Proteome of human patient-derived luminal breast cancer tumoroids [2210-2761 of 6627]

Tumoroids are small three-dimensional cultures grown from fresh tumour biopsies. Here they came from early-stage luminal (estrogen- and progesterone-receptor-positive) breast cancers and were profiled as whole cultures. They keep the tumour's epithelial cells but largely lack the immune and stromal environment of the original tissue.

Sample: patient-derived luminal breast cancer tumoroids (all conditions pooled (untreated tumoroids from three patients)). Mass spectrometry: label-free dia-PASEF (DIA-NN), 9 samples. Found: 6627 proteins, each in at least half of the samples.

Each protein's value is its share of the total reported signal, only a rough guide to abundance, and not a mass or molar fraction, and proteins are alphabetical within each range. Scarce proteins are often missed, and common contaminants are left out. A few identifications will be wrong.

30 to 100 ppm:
- AACS – Acetoacetyl-CoA synthetase
- AARS2 – Alanine--tRNA ligase, mitochondrial
- AASDHPPT – L-aminoadipate-semialdehyde dehydrogenase-phosphopantetheinyl transferase
- ABCB8 – Mitochondrial potassium channel ATP-binding subunit
- ABCC4 – ATP-binding cassette sub-family C member 4
- ABCF3 – ATP-binding cassette sub-family F member 3
- ABHD16A – Phosphatidylserine lipase ABHD16A
- ABI1 – Abl interactor 1
- ABR – Active breakpoint cluster region-related protein
- ACAD8 – Isobutyryl-CoA dehydrogenase, mitochondrial
- ACAP2 – Arf-GAP with coiled-coil, ANK repeat and PH domain-containing protein 2
- ACOT2 – Acyl-coenzyme A thioesterase 2, mitochondrial
- ACOX1 – Peroxisomal acyl-coenzyme A oxidase 1
- ACP1 – Low molecular weight phosphotyrosine protein phosphatase
- ACSM3 – Acyl-coenzyme A synthetase ACSM3, mitochondrial
- ADISSP – Adipose-secreted signaling protein
- ADSL – Adenylosuccinate lyase
- AGL – Glycogen debranching enzyme
- AGMAT – Guanidino acid hydrolase, mitochondrial
- AHR – Aryl hydrocarbon receptor
- AIP – AH receptor-interacting protein
- AK1 – Adenylate kinase isoenzyme 1
- AKAP1 – A-kinase anchor protein 1, mitochondrial
- AKAP13 – A-kinase anchor protein 13
- ALAD – Delta-aminolevulinic acid dehydratase
- ALDH1A3 – Retinaldehyde dehydrogenase 3
- ALG2 – Alpha-1,3/1,6-mannosyltransferase ALG2
- ALG9 – Alpha-1,2-mannosyltransferase ALG9
- ALOX5 – Polyunsaturated fatty acid 5-lipoxygenase
- ANAPC4 – Anaphase-promoting complex subunit 4
- ANKFY1 – Rabankyrin-5
- ANKHD1 – Ankyrin repeat and KH domain-containing protein 1
- ANXA10 – Annexin A10
- AP2S1 – AP-2 complex subunit sigma
- AP3M1 – AP-3 complex subunit mu-1
- APOL2 – Apolipoprotein L2
- AQR – RNA helicase aquarius
- ARHGAP18 – Rho GTPase-activating protein 18
- ARHGAP4 – Rho GTPase-activating protein 4
- ARHGEF10L – Rho guanine nucleotide exchange factor 10-like protein
- ARL2 – ADP-ribosylation factor-like protein 2
- ARMT1 – Damage-control phosphatase ARMT1
- ARPC5L – Actin-related protein 2/3 complex subunit 5-like protein
- ASH2L – Set1/Ash2 histone methyltransferase complex subunit ASH2
- ATG3 – Ubiquitin-like-conjugating enzyme ATG3
- ATP2B1 – Plasma membrane calcium-transporting ATPase 1
- ATXN2L – Ataxin-2-like protein
- AVL9 – Late secretory pathway protein AVL9 homolog
- BAIAP2L1 – BAR/IMD domain-containing adapter protein 2-like 1
- BCAS2 – Pre-mRNA-splicing factor SPF27
- BCCIP – BRCA2 and CDKN1A-interacting protein
- BCL2L13 – Bcl-2-like protein 13
- BCLAF1 – Bcl-2-associated transcription factor 1
- BCR – Breakpoint cluster region protein
- BLMH – Bleomycin hydrolase
- BMP2K – BMP-2-inducible protein kinase
- C8orf82 – UPF0598 protein C8orf82
- CACYBP – Calcyclin-binding protein
- CAMSAP3 – Calmodulin-regulated spectrin-associated protein 3
- CAPN5 – Calpain-5
- CASP3 – Caspase-3
- CBFB – Core-binding factor subunit beta
- CCDC51 – Mitochondrial potassium channel
- CCDC93 – Coiled-coil domain-containing protein 93
- CCDC97 – Coiled-coil domain-containing protein 97
- CDC16 – Cell division cycle protein 16 homolog
- CDC5L – Cell division cycle 5-like protein
- CDK1 – Cyclin-dependent kinase 1
- CDK11B – Cyclin-dependent kinase 11B
- CDK2 – Cyclin-dependent kinase 2
- CEACAM1 – Cell adhesion molecule CEACAM1
- CEBPB – CCAAT/enhancer-binding protein beta
- CEMIP2 – Cell surface hyaluronidase CEMIP2
- CGN – Cingulin
- CHID1 – Chitinase domain-containing protein 1
- CIB1 – Calcium and integrin-binding protein 1
- CKAP5 – Cytoskeleton-associated protein 5
- CLCC1 – Chloride channel CLIC-like protein 1
- CLNS1A – Methylosome subunit pICln
- CLRN3 – Clarin-3
- CMAS – N-acylneuraminate cytidylyltransferase
- CNOT3 – CCR4-NOT transcription complex subunit 3
- CNPY3 – Protein canopy homolog 3
- COA3 – Cytochrome c oxidase assembly factor 3 homolog, mitochondrial
- COBLL1 – Cordon-bleu protein-like 1
- COG2 – Conserved oligomeric Golgi complex subunit 2
- COG7 – Conserved oligomeric Golgi complex subunit 7
- COG8 – Conserved oligomeric Golgi complex subunit 8
- COMMD5 – COMM domain-containing protein 5
- COPS3 – COP9 signalosome complex subunit 3
- COPS7B – COP9 signalosome complex subunit 7b
- COQ6 – Ubiquinone biosynthesis monooxygenase COQ6, mitochondrial
- COQ8A – Atypical kinase COQ8A, mitochondrial
- COX20 – Cytochrome c oxidase assembly protein COX20, mitochondrial
- COX6A1 – Cytochrome c oxidase subunit 6A1, mitochondrial
- CPOX – Oxygen-dependent coproporphyrinogen-III oxidase, mitochondrial
- CPSF1 – Cleavage and polyadenylation specificity factor subunit 1
- CRK – Adapter molecule crk
- CRLF3 – Cytokine receptor-like factor 3
- CSDE1 – Cold shock domain-containing protein E1
- CSTF1 – Cleavage stimulation factor subunit 1
- CTSB – Cathepsin B
- CTSH – Pro-cathepsin H
- CUL1 – Cullin-1
- CUL4B – Cullin-4B
- D2HGDH – D-2-hydroxyglutarate dehydrogenase, mitochondrial
- DBT – Lipoamide acyltransferase component of branched-chain alpha-keto acid dehydrogenase complex, mitochondrial
- DCAF13 – DDB1- and CUL4-associated factor 13
- DCTN3 – Dynactin subunit 3
- DDT – D-dopachrome decarboxylase
- DDX24 – ATP-dependent RNA helicase DDX24
- DDX42 – ATP-dependent RNA helicase DDX42
- DDX54 – ATP-dependent RNA helicase DDX54
- DENND2D – DENN domain-containing protein 2D
- DGAT1 – Diacylglycerol O-acyltransferase 1
- DHODH – Dihydroorotate dehydrogenase (quinone), mitochondrial
- DHRS3 – Short-chain dehydrogenase/reductase 3
- DIAPH2 – Protein diaphanous homolog 2
- DNAAF5 – Dynein axonemal assembly factor 5
- DNAJA2 – DnaJ homolog subfamily A member 2
- DNAJB11 – DnaJ homolog subfamily B member 11
- DNAJC2 – DnaJ homolog subfamily C member 2
- DNAJC8 – DnaJ homolog subfamily C member 8
- DPM3 – Dolichol-phosphate mannosyltransferase subunit 3
- DPP4 – Dipeptidyl peptidase 4
- DUSP3 – Dual specificity protein phosphatase 3
- DYNC1LI1 – Cytoplasmic dynein 1 light intermediate chain 1
- EARS2 – Nondiscriminating glutamyl-tRNA synthetase EARS2, mitochondrial
- ECSIT – Evolutionarily conserved signaling intermediate in Toll pathway, mitochondrial
- EEA1 – Early endosome antigen 1
- EIF1AX – Eukaryotic translation initiation factor 1A, X-chromosomal
- EIF2A – Eukaryotic translation initiation factor 2A
- EIPR1 – EARP and GARP complex-interacting protein 1
- ELOC – Elongin-C
- ELP3 – Elongator complex protein 3
- EMC2 – ER membrane protein complex subunit 2
- EMC6 – ER membrane protein complex subunit 6
- ENOSF1 – Mitochondrial enolase superfamily member 1
- EPB41 – Protein 4.1
- EPS15 – Epidermal growth factor receptor substrate 15
- EPS15L1 – Epidermal growth factor receptor substrate 15-like 1
- EPS8L1 – Epidermal growth factor receptor kinase substrate 8-like protein 1
- ERH – Enhancer of rudimentary homolog
- EXOC3 – Exocyst complex component 3
- EXOC4 – Exocyst complex component 4
- EXOC8 – Exocyst complex component 8
- EXOSC2 – Exosome complex component RRP4
- EXOSC4 – Exosome complex component RRP41
- EXOSC9 – Exosome complex component RRP45
- FAF1 – FAS-associated factor 1
- FAM3D – Protein FAM3D
- FAR2 – Fatty acyl-CoA reductase 2
- FARP1 – FERM, ARHGEF and pleckstrin domain-containing protein 1
- FBLN1 – Fibulin-1
- FDFT1 – Squalene synthase
- FIP1L1 – Pre-mRNA 3'-end-processing factor FIP1
- FKBP2 – Peptidyl-prolyl cis-trans isomerase FKBP2
- FKBP5 – Peptidyl-prolyl cis-trans isomerase FKBP5
- FMR1 – Fragile X messenger ribonucleoprotein 1
- FOXK1 – Forkhead box protein K1
- FPGT – Fucose-1-phosphate guanylyltransferase
- FTL – Ferritin light chain
- FUCA2 – Plasma alpha-L-fucosidase
- GAK – Cyclin-G-associated kinase
- GALK1 – Galactokinase
- GALNS – N-acetylgalactosamine-6-sulfatase
- GALNT1 – Polypeptide N-acetylgalactosaminyltransferase 1
- GALNT2 – Polypeptide N-acetylgalactosaminyltransferase 2
- GAPVD1 – GTPase-activating protein and VPS9 domain-containing protein 1
- GBP2 – Guanylate-binding protein 2
- GCAT – 2-amino-3-ketobutyrate coenzyme A ligase, mitochondrial
- GCC1 – GRIP and coiled-coil domain-containing protein 1
- GCLM – Glutamate--cysteine ligase regulatory subunit
- GDAP1 – Ganglioside-induced differentiation-associated protein 1
- GDE1 – Glycerophosphodiester phosphodiesterase 1
- GFM2 – Ribosome-releasing factor 2, mitochondrial
- GHDC – GH3 domain-containing protein
- GIPC2 – PDZ domain-containing protein GIPC2
- GLYR1 – Cytokine-like nuclear factor N-PAC
- GMFB – Glia maturation factor beta
- GNAI1 – Guanine nucleotide-binding protein G(i) subunit alpha-1
- GNAQ – Guanine nucleotide-binding protein G(q) subunit alpha
- GNL3 – Guanine nucleotide-binding protein-like 3
- GOLGA3 – Golgin subfamily A member 3
- GOLGA5 – Golgin subfamily A member 5
- GOLM2 – Protein GOLM2
- GOLT1B – Vesicle transport protein GOT1B
- GOSR2 – Golgi SNAP receptor complex member 2
- GPT2 – Alanine aminotransferase 2
- GRB2 – Growth factor receptor-bound protein 2
- GRWD1 – Glutamate-rich WD repeat-containing protein 1
- GSTZ1 – Maleylacetoacetate isomerase
- GTF3C5 – General transcription factor 3C polypeptide 5
- HAAO – 3-hydroxyanthranilate 3,4-dioxygenase
- HACD2 – Very-long-chain (3R)-3-hydroxyacyl-CoA dehydratase 2
- HCCS – Holocytochrome c-type synthase
- HDGF – Hepatoma-derived growth factor
- HDHD3 – Haloacid dehalogenase-like hydrolase domain-containing protein 3
- HEBP1 – Heme-binding protein 1
- HECTD1 – E3 ubiquitin-protein ligase HECTD1
- HERC4 – Probable E3 ubiquitin-protein ligase HERC4
- HGS – Hepatocyte growth factor-regulated tyrosine kinase substrate
- HID1 – Protein HID1
- HINT2 – Adenosine 5'-monophosphoramidase HINT2
- HNRNPLL – Heterogeneous nuclear ribonucleoprotein L-like
- HPCAL1 – Hippocalcin-like protein 1
- HS1BP3 – HCLS1-binding protein 3
- HSD17B7 – 3-keto-steroid reductase/17-beta-hydroxysteroid dehydrogenase 7
- HSPA2 – Heat shock-related 70 kDa protein 2
- IDH3G – Isocitrate dehydrogenase [NAD] subunit gamma, mitochondrial
- IK – Protein Red
- IKBKB – Inhibitor of nuclear factor kappa-B kinase subunit beta
- IMP3 – U3 small nucleolar ribonucleoprotein protein IMP3
- INTS1 – Integrator complex subunit 1
- INTS11 – Integrator complex subunit 11
- IRF2BP2 – Interferon regulatory factor 2-binding protein 2
- IRGQ – Immunity-related GTPase family Q protein
- ITGAV – Integrin alpha-V
- ITM2B – Integral membrane protein 2B
- ITPR2 – Inositol 1,4,5-trisphosphate-gated calcium channel ITPR2
- KBTBD11 – Kelch repeat and BTB domain-containing protein 11
- KCTD12 – BTB/POZ domain-containing protein KCTD12
- KDM1A – Lysine-specific histone demethylase 1A
- KDSR – 3-ketodihydrosphingosine reductase
- KIAA2013 – Uncharacterized protein KIAA2013
- KIF11 – Kinesin-like protein KIF11
- KIF1B – Kinesin-like protein KIF1B
- KIF2A – Kinesin-like protein KIF2A
- KLC1 – Kinesin light chain 1
- KLC4 – Kinesin light chain 4
- KPNA2 – Importin subunit alpha-1
- KPNA3 – Importin subunit alpha-4
- LANCL2 – LanC-like protein 2
- LAS1L – Ribosomal biogenesis protein LAS1L
- LEO1 – RNA polymerase-associated protein LEO1
- LIN7C – Protein lin-7 homolog C
- LIPH – Lipase member H
- LPCAT1 – Lysophosphatidylcholine acyltransferase 1
- LPP – Lipoma-preferred partner
- LRPAP1 – Alpha-2-macroglobulin receptor-associated protein
- LRSAM1 – E3 ubiquitin-protein ligase LRSAM1
- LUC7L – Putative RNA-binding protein Luc7-like 1
- MACO1 – Macoilin
- MAK16 – Protein MAK16 homolog
- MAN1A2 – Mannosyl-oligosaccharide 1,2-alpha-mannosidase IB
- MAN2A1 – Alpha-mannosidase 2
- MANEA – Glycoprotein endo-alpha-1,2-mannosidase
- MAP1S – Microtubule-associated protein 1S
- MAPK14 – Mitogen-activated protein kinase 14
- MAPKAPK2 – MAP kinase-activated protein kinase 2
- MARCKSL1 – MARCKS-related protein
- MBNL1 – Muscleblind-like protein 1
- MCAT – Malonyl-CoA-acyl carrier protein transacylase, mitochondrial
- ME3 – NADP-dependent malic enzyme, mitochondrial
- MEAK7 – MTOR-associated protein MEAK7
- MESD – LRP chaperone MESD
- METTL1 – tRNA (guanine-N(7)-)-methyltransferase
- METTL9 – Protein-L-histidine N-pros-methyltransferase
- MFF – Mitochondrial fission factor
- MGAT5 – Alpha-1,6-mannosylglycoprotein 6-beta-N-acetylglucosaminyltransferase A
- MON2 – Protein MON2 homolog
- MOV10 – Helicase MOV-10
- MPC2 – Mitochondrial pyruvate carrier 2
- MPZL1 – Myelin protein zero-like protein 1
- MROH1 – Maestro heat-like repeat-containing protein family member 1
- MRPL18 – Large ribosomal subunit protein uL18m
- MRPL21 – Large ribosomal subunit protein bL21m
- MRPL3 – Large ribosomal subunit protein uL3m
- MRPL38 – Large ribosomal subunit protein mL38
- MRPL46 – Large ribosomal subunit protein mL46
- MRPL9 – Large ribosomal subunit protein bL9m
- MRPS2 – Small ribosomal subunit protein uS2m
- MRPS23 – Small ribosomal subunit protein mS23
- MRPS24 – Small ribosomal subunit protein uS3m
- MRPS28 – Small ribosomal subunit protein bS1m
- MRPS30 – Large ribosomal subunit protein mL65
- MRPS34 – Small ribosomal subunit protein mS34
- MRPS5 – Small ribosomal subunit protein uS5m
- MRTO4 – mRNA turnover protein 4 homolog
- MSH6 – DNA mismatch repair protein Msh6
- MT-ND5 – NADH-ubiquinone oxidoreductase chain 5
- MTHFD2 – Bifunctional methylenetetrahydrofolate dehydrogenase/cyclohydrolase, mitochondrial
- MTHFR – Methylenetetrahydrofolate reductase (NADPH)
- MYDGF – Myeloid-derived growth factor
- MYO5B – Unconventional myosin-Vb
- MYO5C – Unconventional myosin-Vc
- MYO9B – Unconventional myosin-IXb
- NAA25 – N-alpha-acetyltransferase 25, NatB auxiliary subunit
- NAA35 – N-alpha-acetyltransferase 35, NatC auxiliary subunit
- NBN – Nibrin
- NCOA5 – Nuclear receptor coactivator 5
- NDRG3 – Protein NDRG3
- NDUFA6 – NADH dehydrogenase [ubiquinone] 1 alpha subcomplex subunit 6
- NDUFA8 – NADH dehydrogenase [ubiquinone] 1 alpha subcomplex subunit 8
- NDUFAF5 – Arginine-hydroxylase NDUFAF5, mitochondrial
- NDUFB1 – NADH dehydrogenase [ubiquinone] 1 beta subcomplex subunit 1
- NECTIN2 – Nectin-2
- NEDD4 – E3 ubiquitin-protein ligase NEDD4
- NEDD8 – Ubiquitin-like protein NEDD8
- NELFCD – Negative elongation factor C/D
- NEU1 – Sialidase-1
- NFIB – Nuclear factor 1 B-type
- NME4 – Nucleoside diphosphate kinase, mitochondrial
- NOC4L – Nucleolar complex protein 4 homolog
- NOL10 – Nucleolar protein 10
- NOMO2 – BOS complex subunit NOMO2
- NOP16 – Nucleolar protein 16
- NSA2 – Ribosome biogenesis protein NSA2 homolog
- NSFL1C – NSFL1 cofactor p47
- NT5DC2 – 5'-nucleotidase domain-containing protein 2
- NTPCR – Cancer-related nucleoside-triphosphatase
- NUBPL – Iron-sulfur cluster transfer protein NUBPL
- NUDCD3 – NudC domain-containing protein 3
- NUMB – Protein numb homolog
- NUP153 – Nuclear pore complex protein Nup153
- NUP160 – Nuclear pore complex protein Nup160
- NUP54 – Nucleoporin p54
- NUTF2 – Nuclear transport factor 2
- NXF1 – Nuclear RNA export factor 1
- ODR4 – Protein odr-4 homolog
- OS9 – Protein OS-9
- PAFAH2 – Platelet-activating factor acetylhydrolase 2, cytoplasmic
- PAK4 – Serine/threonine-protein kinase PAK 4
- PARN – Poly(A)-specific ribonuclease PARN
- PARVA – Alpha-parvin
- PCM1 – Pericentriolar material 1 protein
- PDHX – Pyruvate dehydrogenase protein X component, mitochondrial
- PDK3 – [Pyruvate dehydrogenase (acetyl-transferring)] kinase isozyme 3, mitochondrial
- PDLIM5 – PDZ and LIM domain protein 5
- PDP1 – [Pyruvate dehydrogenase [acetyl-transferring]]-phosphatase 1, mitochondrial
- PDPR – Pyruvate dehydrogenase phosphatase regulatory subunit, mitochondrial
- PELP1 – Proline-, glutamic acid- and leucine-rich protein 1
- PEX1 – Peroxisomal ATPase PEX1
- PEX14 – Peroxisomal membrane protein PEX14
- PEX16 – Peroxisomal membrane protein PEX16
- PFDN6 – Prefoldin subunit 6
- PFKFB2 – 6-phosphofructo-2-kinase/fructose-2,6-bisphosphatase 2
- PFN2 – Profilin-2
- PHF2 – Lysine-specific demethylase PHF2
- PHKG2 – Phosphorylase b kinase gamma catalytic chain, liver/testis isoform
- PIGS – GPI-anchor transamidase component PIGS
- PITPNA – Phosphatidylinositol transfer protein alpha isoform
- PLAA – Phospholipase A-2-activating protein
- PLCD1 – 1-phosphatidylinositol 4,5-bisphosphate phosphodiesterase delta-1
- PLPP2 – Phospholipid phosphatase 2
- PNPO – Pyridoxine-5'-phosphate oxidase
- POF1B – Protein POF1B
- POLDIP2 – Polymerase delta-interacting protein 2
- POLR2A – DNA-directed RNA polymerase II subunit RPB1
- PPFIA1 – Liprin-alpha-1
- PPID – Peptidyl-prolyl cis-trans isomerase D
- PPIH – Peptidyl-prolyl cis-trans isomerase H
- PPM1B – Protein phosphatase 1B
- PPP1R1B – Protein phosphatase 1 regulatory subunit 1B
- PPP2R1B – Serine/threonine-protein phosphatase 2A 65 kDa regulatory subunit A beta isoform
- PPP2R5A – Serine/threonine-protein phosphatase 2A 56 kDa regulatory subunit alpha isoform
- PPP4R3A – Serine/threonine-protein phosphatase 4 regulatory subunit 3A
- PPWD1 – Peptidylprolyl isomerase domain and WD repeat-containing protein 1
- PRCP – Lysosomal Pro-X carboxypeptidase
- PRKACA – cAMP-dependent protein kinase catalytic subunit alpha
- PRKAG1 – 5'-AMP-activated protein kinase subunit gamma-1
- PRKAR1A – cAMP-dependent protein kinase type I-alpha regulatory subunit
- PROM2 – Prominin-2
- PRPS2 – Ribose-phosphate pyrophosphokinase 2
- PRPSAP1 – Phosphoribosyl pyrophosphate synthase-associated protein 1
- PRSS8 – Prostasin
- PSIP1 – PC4 and SFRS1-interacting protein
- PSMB9 – Proteasome subunit beta type-9
- PTCD1 – Pentatricopeptide repeat-containing protein 1, mitochondrial
- PTER – N-acetyltaurine hydrolase
- PTK2 – Focal adhesion kinase 1
- PTK6 – Protein-tyrosine kinase 6
- PTK7 – Inactive tyrosine-protein kinase 7
- PUDP – Pseudouridine-5'-phosphatase
- PUS7 – Pseudouridylate synthase 7 homolog
- PXDN – Peroxidasin homolog
- PYCR3 – Pyrroline-5-carboxylate reductase 3
- QSOX1 – Sulfhydryl oxidase 1
- RAB13 – Ras-related protein Rab-13
- RAB2B – Ras-related protein Rab-2B
- RAB35 – Ras-related protein Rab-35
- RAB3B – Ras-related protein Rab-3B
- RAB3GAP2 – Rab3 GTPase-activating protein non-catalytic subunit
- RABEP1 – Rab GTPase-binding effector protein 1
- RABGAP1 – Rab GTPase-activating protein 1
- RABGGTA – Geranylgeranyl transferase type-2 subunit alpha
- RABL6 – Rab-like protein 6
- RAD21 – Double-strand-break repair protein rad21 homolog
- RAE1 – mRNA export factor RAE1
- RALGAPA2 – Ral GTPase-activating protein subunit alpha-2
- RANBP3 – Ran-binding protein 3
- RAP1GDS1 – Rap1 GTPase-GDP dissociation stimulator 1
- RAP2C – Ras-related protein Rap-2c
- RAPGEF2 – Rap guanine nucleotide exchange factor 2
- RASA1 – Ras GTPase-activating protein 1
- RBM10 – RNA-binding protein 10
- RBM17 – Splicing factor 45
- RBM26 – RNA-binding protein 26
- RBM28 – RNA-binding protein 28
- RBM4B – RNA-binding protein 4B
- RCC1L – RCC1-like G exchanging factor-like protein
- RCL1 – RNA 3'-terminal phosphate cyclase-like protein
- REEP6 – Receptor expression-enhancing protein 6
- RELA – Transcription factor p65
- REPIN1 – DNA-binding protein REPIN1
- RFC2 – Replication factor C subunit 2
- RFC5 – Replication factor C subunit 5
- RHOT2 – Mitochondrial Rho GTPase 2
- RIDA – 2-iminobutanoate/2-iminopropanoate deaminase
- RIMOC1 – RAB7A-interacting MON1-CCZ1 complex subunit 1
- RIOK2 – Serine/threonine-protein kinase RIO2
- RIPK1 – Receptor-interacting serine/threonine-protein kinase 1
- RMDN3 – Regulator of microtubule dynamics protein 3
- RNF13 – E3 ubiquitin-protein ligase RNF13
- RNF167 – E3 ubiquitin-protein ligase RNF167
- ROCK1 – Rho-associated protein kinase 1
- RPA1 – Replication protein A 70 kDa DNA-binding subunit
- RPA2 – Replication protein A 32 kDa subunit
- RPL36AL – Ribosomal protein eL42-like
- RPP40 – Ribonuclease P protein subunit p40
- RRAS – Ras-related protein R-Ras
- RRP9 – U3 small nucleolar RNA-interacting protein 2
- RSU1 – Ras suppressor protein 1
- RXRB – Retinoic acid receptor RXR-beta
- SAFB – Scaffold attachment factor B1
- SAMHD1 – Deoxynucleoside triphosphate triphosphohydrolase SAMHD1
- SBNO1 – Protein strawberry notch homolog 1
- SCP2 – Sterol carrier protein 2
- SEC16A – Protein transport protein Sec16A
- SEC24A – Protein transport protein Sec24A
- SEL1L – Protein sel-1 homolog 1
- SFXN2 – Sideroflexin-2
- SFXN5 – Sideroflexin-5
- SH3GLB2 – Endophilin-B2
- SIRT3 – NAD-dependent protein deacetylase sirtuin-3, mitochondrial
- SLC25A20 – Mitochondrial carnitine/acylcarnitine carrier protein
- SLC27A1 – Long-chain fatty acid transport protein 1
- SLC27A4 – Long-chain fatty acid transport protein 4
- SLC30A9 – Proton-coupled zinc antiporter SLC30A9, mitochondrial
- SLC35F6 – Solute carrier family 35 member F6
- SLC38A7 – Sodium-coupled neutral amino acid transporter 7
- SLC45A4 – Solute carrier family 45 member 4
- SMARCA2 – SWI/SNF-related matrix-associated actin-dependent regulator of chromatin subfamily A member 2
- SMARCA4 – SWI/SNF-related matrix-associated actin-dependent regulator of chromatin subfamily A member 4
- SMC4 – Structural maintenance of chromosomes protein 4
- SMIM20 – Small integral membrane protein 20
- SNRPA – U1 small nuclear ribonucleoprotein A
- SNRPD2 – Small nuclear ribonucleoprotein Sm D2
- SNTB2 – Beta-2-syntrophin
- SNW1 – SNW domain-containing protein 1
- SNX27 – Sorting nexin-27
- SNX4 – Sorting nexin-4
- SNX9 – Sorting nexin-9
- SPAG9 – C-Jun-amino-terminal kinase-interacting protein 4
- SPARC – SPARC
- SPCS1 – Signal peptidase complex subunit 1
- SPPL2A – Signal peptide peptidase-like 2A
- SQLE – Squalene monooxygenase
- SRP14 – Signal recognition particle 14 kDa protein
- SRP54 – Signal recognition particle subunit SRP54
- SRPRA – Signal recognition particle receptor subunit alpha
- STAG2 – Cohesin subunit SA-2
- STAMBP – STAM-binding protein
- STAT6 – Signal transducer and activator of transcription 6
- STIM1 – Stromal interaction molecule 1
- STRN – Striatin
- STRN3 – Striatin-3
- STUB1 – E3 ubiquitin-protein ligase CHIP
- STX12 – Syntaxin-12
- STX5 – Syntaxin-5
- SUGT1 – Protein SGT1 homolog
- SUMO1 – Small ubiquitin-related modifier 1
- SUPT5H – Transcription elongation factor SPT5
- SWAP70 – Switch-associated protein 70
- SYK – Tyrosine-protein kinase SYK
- SYNE2 – Nesprin-2
- SYTL1 – Synaptotagmin-like protein 1
- TACSTD2 – Tumor-associated calcium signal transducer 2
- TAOK3 – Serine/threonine-protein kinase TAO3
- TAP1 – Antigen peptide transporter 1
- TBC1D15 – TBC1 domain family member 15
- TBC1D24 – TBC1 domain family member 24
- TBC1D4 – TBC1 domain family member 4
- TBCD – Tubulin-specific chaperone D
- TBCE – Tubulin-specific chaperone E
- TBK1 – Serine/threonine-protein kinase TBK1
- TBXAS1 – Thromboxane-A synthase
- TEX264 – Testis-expressed protein 264
- TFB1M – Dimethyladenosine transferase 1, mitochondrial
- TFIP11 – Tuftelin-interacting protein 11
- THNSL1 – Threonine synthase-like 1
- THOC1 – THO complex subunit 1
- THOC2 – THO complex subunit 2
- TMCO4 – Transmembrane and coiled-coil domain-containing protein 4
- TMEM126A – Transmembrane protein 126A
- TMEM14C – Transmembrane protein 14C
- TMEM160 – Transmembrane protein 160
- TMEM165 – Putative divalent cation/proton antiporter TMEM165
- TMEM214 – Transmembrane protein 214
- TMEM30B – Cell cycle control protein 50B
- TMEM68 – DGAT1/2-independent enzyme synthesizing storage lipids
- TMEM87A – Transmembrane protein 87A
- TMUB1 – Transmembrane and ubiquitin-like domain-containing protein 1
- TNKS1BP1 – 182 kDa tankyrase-1-binding protein
- TP53BP1 – TP53-binding protein 1
- TPMT – Thiopurine S-methyltransferase
- TRA2B – Transformer-2 protein homolog beta
- TRABD – TraB domain-containing protein
- TRIM26 – Tripartite motif-containing protein 26
- TRIP10 – Cdc42-interacting protein 4
- TRMT11 – tRNA (guanine(10)-N(2))-methyltransferase TRMT11
- TRNT1 – CCA tRNA nucleotidyltransferase 1, mitochondrial
- TRRAP – Transformation/transcription domain-associated protein
- TSPAN15 – Tetraspanin-15
- TTC39B – Tetratricopeptide repeat protein 39B
- TUBB2A – Tubulin beta-2A chain
- U2AF2 – Splicing factor U2AF 65 kDa subunit
- UAP1 – UDP-N-acetylhexosamine pyrophosphorylase
- UBE2L3 – Ubiquitin-conjugating enzyme E2 L3
- UBE2M – NEDD8-conjugating enzyme Ubc12
- UBE2V2 – Ubiquitin-conjugating enzyme E2 variant 2
- UBE4A – Ubiquitin conjugation factor E4 A
- UBE4B – Ubiquitin conjugation factor E4 B
- UBLCP1 – Ubiquitin-like domain-containing CTD phosphatase 1
- UBXN4 – UBX domain-containing protein 4
- UCHL5 – Ubiquitin carboxyl-terminal hydrolase isozyme L5
- UPF2 – Regulator of nonsense transcripts 2
- UQCRB – Cytochrome b-c1 complex subunit 7
- USP28 – Ubiquitin carboxyl-terminal hydrolase 28
- USP47 – Ubiquitin carboxyl-terminal hydrolase 47
- UTP15 – U3 small nucleolar RNA-associated protein 15 homolog
- UTP20 – Small subunit processome component 20 homolog
- UTP4 – U3 small nucleolar RNA-associated protein 4 homolog
- VAV2 – Guanine nucleotide exchange factor VAV2
- VBP1 – Prefoldin subunit 3
- VIPAS39 – Spermatogenesis-defective protein 39 homolog
- VPS18 – Vacuolar protein sorting-associated protein 18 homolog
- VPS51 – Vacuolar protein sorting-associated protein 51 homolog
- WASH3P/WASH2P – Putative WAS protein family homolog 3
- WASH6P – WAS protein family homolog 6
- WASL – Actin nucleation-promoting factor WASL
- WDR11 – WD repeat-containing protein 11
- WDR18 – WD repeat-containing protein 18
- WDR3 – WD repeat-containing protein 3
- WDR5 – WD repeat-containing protein 5
- XYLB – Xylulose kinase
- YIF1A – Protein YIF1A
- YIPF4 – Protein YIPF4
- YTHDF2 – YTH domain-containing family protein 2
- YTHDF3 – YTH domain-containing family protein 3
- ZNRD2 – Protein ZNRD2
- ZW10 – Centromere/kinetochore protein zw10 homolog